## TG 18:1_18:2_19:2

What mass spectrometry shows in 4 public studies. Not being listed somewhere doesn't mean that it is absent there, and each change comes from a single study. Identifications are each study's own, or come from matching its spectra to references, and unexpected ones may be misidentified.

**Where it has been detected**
MIA PaCa-2 cells (Homo sapiens) — 1 study
PANC-1 cells (Homo sapiens) — 1 study
white adipose tissue (Homo sapiens) — 1 study
brown adipose tissue (Mus musculus) — 1 study
adipose tissue (Mus musculus) — 1 study